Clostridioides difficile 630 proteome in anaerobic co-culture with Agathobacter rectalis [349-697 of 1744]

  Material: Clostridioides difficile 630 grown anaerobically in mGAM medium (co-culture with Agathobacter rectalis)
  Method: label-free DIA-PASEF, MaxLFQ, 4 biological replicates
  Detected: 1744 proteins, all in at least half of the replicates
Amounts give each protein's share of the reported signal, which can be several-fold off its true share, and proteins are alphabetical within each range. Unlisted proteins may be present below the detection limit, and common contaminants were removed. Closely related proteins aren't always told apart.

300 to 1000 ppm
gene,accession,name
accC,Q187P8,Biotin carboxylase
ansB,Q182K2,asparaginase
apt,Q183I0,Adenine phosphoribosyltransferase
argG,Q186Z6,Argininosuccinate synthase
atpG,Q180W7,ATP synthase gamma chain
atpH,Q180W9,ATP synthase subunit delta
bglA4,Q184V1,"6-phospho-beta-glucosidase, bglA4"
bglF3,Q184V3,"PTS system, beta-glucoside-specific IIABC component, bglF3"
bglG4,Q184X6,"Transcription antiterminator, PTS operon regulator, bglG4"
bipA,Q185Q6,Large ribosomal subunit assembly factor BipA
carB1,Q181J0,Carbamoyl phosphate synthase large chain
cbiC,Q180S7,Cobalt-precorrin-8X methylmutase (Cobalt-precorrin isomerase) (HBA synthase)
cbiF,Q180S3,Cobalt-precorrin-4 C(11)-methyltransferase (Cobalt-precorrin-3 methylase)
CD630_00170,Q18CA3,Nucleoid-associated protein CD630_00170
CD630_01140,Q18CK2,Atp/gtp-binding protein
CD630_01450,Q18CN4,S1 RNA-binding domain-containing protein
CD630_01750,Q18CR7,"Oxidoreductase, Fe-S subunit"
CD630_02400,Q18CX6,Glycosyltransferase
CD630_02420,Q18CY2,Nucleoside triphosphate transferase
CD630_02430,Q18CY1,Flagella glycosylation methyltransferase domain protein
CD630_03400,Q18D80,DUF4132 domain-containing protein
CD630_03920,Q188H9,Radical SAM-family protein
CD630_04870,Q188T2,Carbon-nitrogen hydrolase
CD630_05280,Q188X2,Peptidase M20 domain-containing protein 2
CD630_05610,Q189A3,Aldo/keto reductase putative ferredoxin
CD630_05660,Q189B1,Putative tRNA (cytidine(34)-2'-O)-methyltransferase
CD630_06310,Q189H4,Transcriptional regulator
CD630_06530,Q189J8,"ABC-type transport system, multidrug-family ATP-binding protein"
CD630_07040,Q189P8,Metal-dependent phosphohydrolase
CD630_07270,Q189S6,"Bifunctional carbon monoxide dehydrogenase/acetyl-CoA synthase, methyltransferase subunit"
CD630_07610,Q189V7,ATP-dependent RNA helicase CshA
CD630_07850,Q189Y0,"ABC-type transport system, ATP-binding protein"
CD630_08360,Q18A31,Acetyltransferase
CD630_08740,Q18A68,"ABC-type transport system, sugar-family ATP-binding protein"
CD630_08810,Q18A72,Band 7 domain-containing protein
CD630_08860,Q18A77,Alpha-amylase
CD630_08980,Q18A92,UPF0371 protein CD630_08980
CD630_09580,Q183Z2,Phage protein
CD630_11580,Q18B18,Radical SAM-superfamily protein
CD630_12000,Q18B62,Asp23/Gls24 family envelope stress response protein
CD630_12640,Q18BC7,Uncharacterized protein
CD630_13560,Q18BL8,CBS domain-containing protein
CD630_14590,Q18BX7,5-nitroimidazole antibiotic resistance protein
CD630_15190,Q18C37,Acyltransferase
CD630_15290,Q18C49,"ABC-type transport system, permease"
CD630_15420,Q18C64,Fic family protein
CD630_16370,Q186J2,P-type Ca(2+) transporter
CD630_17110,Q186R7,UPF0145 protein CD630_17110
CD630_17500,Q186V6,CoA enzyme activase
CD630_17820,Q186Z2,Stage 0 sporulation protein A homolog
CD630_17920,Q187A2,L-threonine 3-dehydrogenase
CD630_18950,Q187K4,Membrane protein
CD630_18980,Q187L1,Phage-related cell wall hydrolase (Endolysin)
CD630_20480,Q188B6,"Transcriptional regulator, RpiR family"
CD630_22110,Q186A1,"ABC-type transport system, multidrug-family ATP-binding/permease"
CD630_22350,Q185B1,"Transcriptional regulator, RpiR family"
CD630_22590,Q185D2,Cupin domain protein
CD630_23180,Q185J2,Phosphohexomutase
CD630_23260,Q185K1,"PTS system, fructose/mannitol family IIB component"
CD630_23690,Q185P2,Uncharacterized protein
CD630_24340,Q182C1,DUF4342 domain-containing protein
CD630_24460,F3Y610,Aspartyl/glutamyl-tRNA amidotransferase subunit B-related
CD630_25090,Q182J3,"Glycoside hydrolase, family 4"
CD630_25130,Q182K0,Translation inhibitor endoribonuclease
CD630_25230,Q182K9,bis(5'-nucleosyl)-tetraphosphatase (symmetrical)
CD630_25500,Q182N7,"ABC-type transport system, sugar-family extracellular solute-binding protein"
CD630_25570,Q182P6,H+-ATPase subunit H
CD630_25610,Q182P9,Phosphatase
CD630_25620,Q182Q1,Asp23/Gls24 family envelope stress response protein
CD630_25730,Q182R1,"Hydrolase, HAD superfamily, subfamily IA"
CD630_25890,Q182S9,Probable endoribonuclease YicC
CD630_26190,Q182V3,Cell-division initiation protein DivIVA
CD630_26230,Q182V8,Pyridoxal phosphate homeostasis protein
CD630_27050,Q183D9,Amidohydrolase
CD630_27160,Q183F1,Uncharacterized protein
CD630_27170,Q183F0,Sporulation protein
CD630_27420,Q183H6,Hydrolase beta-lactamase-like
CD630_27490,Q183I6,Radical SAM-family protein
CD630_27780,Q183L1,Glycosyl transferase
CD630_28280,Q183R4,Aminotransferase
CD630_28430,Q183S7,Zinc-binding dehydrogenase
CD630_29790,Q184H2,CRISPR-associated Cas5 family protein
CD630_30120,Q184K1,Alpha-mannosidase
CD630_30180,Q184K9,Oxidoreductase
CD630_30430,Q184N0,Transglutaminase-like domain-containing protein
CD630_31490,Q184Y6,DNA helicase
CD630_32050,Q17ZU8,Nitroreductase
CD630_32840,Q180C8,"Serine protease, HrtA family"
CD630_32870,Q180D1,"Oxidoreductase, FAD dependent"
CD630_33550,Q180K0,Nitroreductase
CD630_34650,Q180W2,Uncharacterized CBS domain protein
CD630_35430,Q181E1,Nicotinate phosphoribosyltransferase
CD630_35470,Q181E5,Methyltransferase
CD630_35480,Q181E9,YaaT-like protein involved in sporulation or related to DNA replication
CD630_35610,Q181G2,Calycin-like domain-containing protein
CD630_35650,Q181G5,"Transcriptional regulator, GntR family"
CD630_35700,Q181H2,"Peptidase, M19 family"
CD630_36070,Q181L1,Iron-sulfur assembly protein
CD630_36080,Q181L0,"ABC-type transport system, ATP-binding protein"
CD630_36460,Q181P8,"Transcriptional regulator, GntR family"
CD630_36680,Q181S0,"Transcriptional regulator, TPR family"
CD630_36700,Q181S2,cysteine desulfurase
CD630_36730,Q181S5,"Stage 0 sporulation protein,DNA-binding protein Spo0J-like"
cggR,Q181U1,"Transcriptional regulator, SorC family"
clpB,Q187Y8,Chaperone protein ClpB
coaBC,Q182S7,Coenzyme A biosynthesis bifunctional protein CoaBC
cobT,Q180T6,Nicotinate-nucleotide--dimethylbenzimidazole phosphoribosyltransferase
cspA,Q18A83,Cold shock protein
csrA,Q18CX3,Translational regulator CsrA
cwp2,Q183M5,Cell wall binding protein cwp2
cwp22,Q183E7,Cell wall protein cwp22
dapB1,Q17ZX1,4-hydroxy-tetrahydrodipicolinate reductase
dapH,Q17ZX2,"2,3,4,5-tetrahydropyridine-2,6-dicarboxylate N-acetyltransferase"
ddl,Q18BS9,D-alanine--D-alanine ligase
dnaE,Q180P3,DNA polymerase III subunit alpha
etfA4,Q18B32,Electron transfer flavoprotein subunit alpha
fabD,Q18B46,Malonyl CoA-acyl carrier protein transacylase
fabH,Q18B40,Beta-ketoacyl-[acyl-carrier-protein] synthase III
fbpA,Q182T2,Rqc2 homolog RqcH
fliD,Q18CX9,Flagellar hook-associated protein 2
fruABC,Q185E0,"PTS system, fructose-specific IIABC component"
fruK,Q185E1,Tagatose-6-phosphate kinase
ftnA,Q185Y2,Ferritin
gabT,Q185U6,4-aminobutyrate aminotransferase
gapB,Q186X6,Glyceraldehyde-3-phosphate dehydrogenase
glgA,Q18A79,Glycogen synthase
glmU,Q181B4,Bifunctional protein GlmU
glnA,Q18BL0,glutamine synthetase
grdB,Q185M3,Glycine reductase complex component B gamma subunit (Selenocysteine)
grdC,Q185M4,Glycine reductase complex component C subunit beta (Protein PC beta)
gtaB,Q183E9,UTP--glucose-1-phosphate uridylyltransferase
hfq,Q187T2,RNA-binding protein Hfq
hisS,Q183H5,Histidine--tRNA ligase
hslO,Q17ZW5,33 kDa chaperonin
iscS1,Q189U9,Cysteine desulfurase
ispA,Q18B64,Farnesyl diphosphate synthase
ispH,Q187C6,4-hydroxy-3-methylbut-2-enyl diphosphate reductase
lepA,Q182F4,Elongation factor 4
lon,Q180E4,Lon protease
map1,Q18CI4,Methionine aminopeptidase
metY,Q187D4,O-acetylhomoserine sulfhydrylase
miaB,Q187U6,tRNA-2-methylthio-N(6)-dimethylallyladenosine synthase
mtlF,Q185K6,Mannitol-specific phosphotransferase enzyme IIA component
murF,Q182Y9,UDP-N-acetylmuramoyl-tripeptide--D-alanyl-D-alanine ligase
mutS,Q187T6,DNA mismatch repair protein MutS
nrdD,Q18CJ6,Anaerobic ribonucleoside triphosphate reductase
nusA,Q18BH2,Transcription termination/antitermination protein NusA
nusB,Q18B61,Transcription antitermination protein NusB
pepT,Q18AP6,Peptidase T
pheS,Q189P4,Phenylalanine--tRNA ligase alpha subunit
polA,Q18AY7,DNA polymerase I
ppnP,Q186L5,Pyrimidine/purine nucleoside phosphorylase
prmA,Q182D8,Ribosomal protein L11 methyltransferase
prsA,Q185D5,peptidylprolyl isomerase
recA,Q18BJ4,Protein RecA
rimP,Q18BH3,Ribosome maturation factor RimP
rnfG,Q18AZ9,Ion-translocating oxidoreductase complex subunit G
rnj,Q18BF6,Ribonuclease J
rnr,Q185A2,Ribonuclease R
rpe1,Q182R3,Ribulose-phosphate 3-epimerase
rplI,Q181R0,Large ribosomal subunit protein bL9
rpoN,Q181U0,RNA polymerase sigma-54 factor
rpsR,Q181R4,Small ribosomal subunit protein bS18
rsfS,Q182L0,Ribosomal silencing factor RsfS
scpB,Q18BG3,Segregation and condensation protein B
secA2,Q183M9,Protein translocase subunit SecA 2
selA,Q182I2,L-seryl-tRNA(Sec) selenium transferase
spoIIAB,Q189W4,Anti-sigma F factor
srlD,Q189W7,Sorbitol 6-phosphate 2-dehydrogenase (Glucitol)
terD2,Q186J0,Tellurium resistance protein terD2
terD3,Q187B0,Tellurium resistance protein terD3
tgt,Q183P1,Queuine tRNA-ribosyltransferase
thrC,Q185Q9,Threonine synthase
tkt3,Q180V7,"Transketolase, thiamine diphosphate binding subunit"
trxA1,Q184M2,Thioredoxin
trxA2,Q185M8,Thioredoxin
trxB,Q186P9,Thioredoxin-disulfide reductase
trxB3,Q185M7,Thioredoxin reductase
tuaG,Q183K9,"Glycosyl transferase, family 2"
ung,Q182G9,Uracil-DNA glycosylase
uvrA,Q180Q9,UvrABC system protein A

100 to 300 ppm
gene name,protein id,protein name
accA,Q187P7,Acetyl-coenzyme A carboxylase carboxyl transferase subunit alpha
accB,Q187Q0,Biotin carboxyl carrier protein of acetyl-CoA carboxylase
accD,Q187P6,Acetyl-coenzyme A carboxylase carboxyl transferase subunit beta
acoB,Q18CC3,Acetoin dehydrogenase E1 component (TPP-dependent beta subunit)
aksA,Q18A29,Trans-homoaconitate synthase
alr2,Q180W0,Alanine racemase
aroE1,Q187E7,Shikimate dehydrogenase (NADP(+))
bglA3,Q184T3,"6-phospho-beta-glucosidase, bglA3"
bglG2,Q184V4,"Transcription antiterminator, PTS operon regulator, bglG2"
carA,Q181J1,Carbamoyl phosphate synthase small chain
carB2,Q181J2,Carbamoyl phosphate synthase large chain
ccpA,Q18AR8,"Transcriptional regulator, LacI family"
CD630_00650,Q18CF0,NADP-dependent deshydrogenase
CD630_01890,Q18CS9,"Transcriptional regulator, LysR family"
CD630_02040,Q18CU3,Signaling protein
CD630_02090,Q18CU8,Tagatose 6-phosphate kinase
CD630_02120,Q18CV3,Sulfatase
CD630_02410,Q18CY3,phosphoserine phosphatase
CD630_02440,Q18CY0,CDP-glycerol:Poly(Glycerophosphate) glycerophosphotransferase
CD630_02950,Q18D37,Ferredoxin
CD630_03290,Q18D72,M18 family aminopeptidase
CD630_03300,Q18D71,"Phospholipase, patatin family"
CD630_04510,Q188P2,Dioxygenase
CD630_05370,Q188Y2,Stage 0 sporulation protein A homolog
CD630_05450,Q188Y7,Lipoprotein
CD630_05770,Q189C2,Hydrolase
CD630_07121,F3Y5Y4,Uncharacterized protein
CD630_07360,Q189S8,DUF8180 domain-containing protein
CD630_07790,Q189X4,Peptidase M20 domain-containing protein 2
CD630_07960,Q189Z4,"Transcriptional regulator, LacI family"
CD630_08490,Q18A44,Glutamate carboxypeptidase
CD630_08870,Q18A76,"Transcriptional regulator, GntR family"
CD630_08940,Q18A86,Iron-dependent hydrogenase
CD630_09100,Q18AA3,Phage protein
CD630_10480,Q18AQ0,Phosphoesterase
CD630_10830,Q18AT4,"PTS system, IIB component"
CD630_11650,Q18B26,"Rna-binding protein, yhby family"
CD630_11730,Q18B31,FAD-linked oxidase
CD630_11900,Q18B56,Acetyltransferase
CD630_12280,Q18B88,"Peptidase, U32 family"
CD630_12630,Q18BC8,L-lactate oxidase
CD630_13300,Q18BJ7,"DNA helicase, UvrD/REP type"
CD630_13830,Q18BQ4,"Transcriptional regulator, GntR family"
CD630_14000,Q18BR7,DUF3867 domain-containing protein
CD630_14810,Q18C00,Tryptophan RNA-binding attenuation protein
CD630_14940,Q18C15,"Transcriptional regulator, HTH-type"
CD630_14970,Q18C17,Type I restriction enzyme R protein N-terminal domain-containing protein
CD630_16930,Q186Q2,Dinitrogenase iron-molybdenum cofactor
CD630_17100,Q186R8,NAD(P)-binding protein
CD630_17180,X1W3M5,Hydantoinase
CD630_17290,Q186T5,Sodium:phosphate symporter
CD630_17640,Q186X2,Phenylalanyl-tRNA synthetase beta chain
CD630_18920,Q187K3,"Methyltransferase, type 11 family"
CD630_18930,Q187K6,Oligonucleotide binding regulator
CD630_19720,Q187T4,"Peptidase, M20A family"
CD630_20270,Q187Z4,N-carbamoyl-L-amino acid hydrolase
CD630_21230,Q185R2,Multiprotein-complex assembly TPR repeat-containing protein
CD630_21520,Q185U0,"Glutamyl-aminopeptidase, M42 family"
CD630_22160,Q186A7,Uncharacterized protein
CD630_22270,Q186B3,Radical SAM superfamily lipoprotein
CD630_22490,Q185C3,ATPase
CD630_22580,Q185D3,DUF6398 domain-containing protein
CD630_23050,Q185H8,Pilin protein
CD630_23240,Q185J9,Sugar-phosphate dehydrogenase
CD630_23270,Q185K0,"PTS system, fructose/mannitol family IIA component"
CD630_23610,Q185N2,"ABC-type transport system,nitrate/sulfonate/taurine ATP-binding protein"
CD630_23900,Q181X6,"Transcriptional regulator, beta-lactams repressor"
CD630_23960,Q181Y2,Flavin reductase like domain-containing protein
CD630_24120,Q181Z7,Transcriptional repressor ccpn
CD630_25020,Q182I8,Pyridoxal phosphate-dependent transferase
CD630_25320,Q182L9,"Aminotransferase, alanine--glyoxylate transaminase"
CD630_25820,Q182S1,Metal-dependent peptidase
CD630_26680,Q183A3,"Transcription antiterminator, licT family"
CD630_26700,Q183A4,"ABC-type transport system, ATP-binding protein putative oligopeptide transport system"
CD630_26850,Q183C1,"Sporulation stage II, protein E"
CD630_26920,Q183C6,Threonine-phosphate decarboxylase
CD630_26990,Q183D4,Membrane protein
CD630_27730,Q183K8,"Glycosyl transferase, family 2"
CD630_27760,Q183L3,"Glycosyl transferase, family 2"
CD630_28190,Q183Q8,Amino acid racemase
CD630_28410,Q183S9,Amidohydrolase
CD630_29630,Q184F4,"L,D-TPase catalytic domain-containing protein"
CD630_29800,Q184H1,CRISPR-associated autoregulator DevR family protein protein
CD630_30060,Q184J7,Alcohol dehydrogenase
CD630_30160,Q184K6,"Transcription antiterminator, PTS operon regulator"
CD630_30260,Q184L5,DUF2087 domain-containing protein
CD630_30740,Q184R0,Tagatose-bisphosphate aldolase
CD630_31030,Q184U0,"PTS system, glucose-like IIA component"
CD630_31500,Q184Z0,MrfA-like Zn-binding domain-containing protein
CD630_32210,Q17ZW3,"Peptidase, M20D family"
CD630_33570,Q180K2,Protease/amidase
CD630_33590,Q180K4,"ABC-type transport system, ATP-binding protein"
CD630_34820,Q180X9,Threonylcarbamoyl-AMP synthase
CD630_35390,Q181D6,Deoxyribonuclease
CD630_35810,Q181I3,S-adenosylmethionine-dependent methyltransferase domain-containing protein
CD630_35950,Q181J7,Aminopeptidase
CD630_36190,Q181L9,Acyl-CoA N-acyltransferase
CD630_36610,Q181R3,MazG-like family protein
CD630_36650,Q181R9,DUF951 domain-containing protein
CD630_36660,Q181R7,Putative Se/S carrier protein-like domain-containing protein
cinA,Q18BS8,Putative competence-damage inducible protein
cmk,Q187C4,Cytidylate kinase
cobA + hemD,Q180R8,uroporphyrinogen-III C-methyltransferase
cooS1,Q189R4,Carbon monoxide dehydrogenase
cstA,Q182U0,"Carbon starvation protein, CstA"
dapG,Q18BI5,Aspartokinase
deoB,Q18B86,Phosphopentomutase
deoC,Q18C22,Deoxyribose-phosphate aldolase
dtd,Q183H9,D-aminoacyl-tRNA deacylase
dut,Q181Y7,Deoxyuridine 5'-triphosphate nucleotidohydrolase
engB,Q180E5,Probable GTP-binding protein EngB
feoB2,Q180B7,Ferrous iron transport protein B
FlbD,Q18CZ3,Flagellar protein FlbD
fliM,Q18D13,Flagellar motor switch protein FliM
fliN,Q18CW8,Flagellar motor switch protein FliN
fliW,Q18CX4,Flagellar assembly factor FliW
fmt,Q182S2,Methionyl-tRNA formyltransferase
folD,Q189R8,Bifunctional protein FolD
folP,Q18BX0,Dihydropteroate synthase
ftsH2,Q181G0,ATP-dependent zinc metalloprotease FtsH
ftsK,Q18BI9,DNA FtsK/SpoIIIE translocase
fumB,Q18AK1,"Fumarate hydratase class I, subunit B"
fur,Q18BE9,"Transcriptional regulator, Fur family"
glgC,Q18A75,Glucose-1-phosphate adenylyltransferase
gpsA,Q182W5,Glycerol-3-phosphate dehydrogenase [NAD(P)+]
hflX,Q189Y8,GTPase HflX
hisF,Q18C74,Imidazole glycerol phosphate synthase subunit HisF
hpdB,Q18CP5,4-hydroxyphenylacetate decarboxylase glycyl radical subunit
khpA,Q18BB7,RNA-binding protein KhpA
lplA,Q186L0,lipoate--protein ligase
luxS,Q181K1,S-ribosylhomocysteine lyase
malY,Q184L6,cysteine-S-conjugate beta-lyase
mnmE,Q181S7,tRNA modification GTPase MnmE
motA,Q18CZ2,Flagellar motor rotation protein MotA
mtlD,Q185K5,Mannitol-1-phosphate 5-dehydrogenase
murB,Q180P9,UDP-N-acetylenolpyruvoylglucosamine reductase
murE,Q182Z8,"UDP-N-acetylmuramoyl-L-alanyl-D-glutamate--2,6-diaminopimelate ligase"
npdA,Q18BG4,NAD-dependent protein deacetylase
pip,Q184M8,Proline iminopeptidase
pmi,Q182H9,mannose-6-phosphate isomerase
potA,Q18AM3,Spermidine/putrescine import ATP-binding protein PotA
prdD,Q17ZY7,Proline reductase PrdD
proC,Q18C14,Pyrroline-5-carboxylate reductase
proC1,Q180C5,Pyrroline-5-carboxylate reductase
proP,Q185M2,Xaa-Pro dipeptidase
prsA1,Q180Z8,Peptidylprolyl isomerase PrsA-like
pupG,Q18B85,Purine nucleoside phosphorylase
purR,Q181B6,"Transcriptional regulator, Purine operon repressor"
pyrC,Q18C47,Dihydroorotase
pyrF,Q181J5,Orotidine 5'-phosphate decarboxylase
pyrK,Q18CS7,Dihydroorotate dehydrogenase electron transfer subunit
radA,Q18CB3,DNA repair protein RadA
rimM,Q18BB6,Ribosome maturation factor RimM
rph,Q180F2,Multifunctional fusion protein
rpmA,Q18B22,Large ribosomal subunit protein bL27
rsbW,Q18C93,Serine-protein kinase RsbW
selB,Q182I0,Selenocysteine-specific elongation factor
sseA,Q18C56,3-mercaptopyruvate sulfurtransferase
ssuA,Q18C04,"ABC-type transport system,alkanesulfonates-family extracellular solute-binding protein"
stk,Q182R7,non-specific serine/threonine protein kinase
terD1,Q186J1,Tellurium resistance protein terD1
terD4,Q187A9,Tellurium resistance protein terD4
thiI,Q189U8,Probable tRNA sulfurtransferase
tkt2,Q180V8,"Transketolase, pyridine binding subunit"
tmk,Q181E7,Thymidylate kinase
trpS,Q182U4,Tryptophan--tRNA ligase
XdhC3,Q188G9,Xanthine dehydrogenase iron-sulfur binding subunit XdhC3
XdhD,Q188G6,"Xanthine dehydrogenase subunit XdhD,molybdopterin-binding"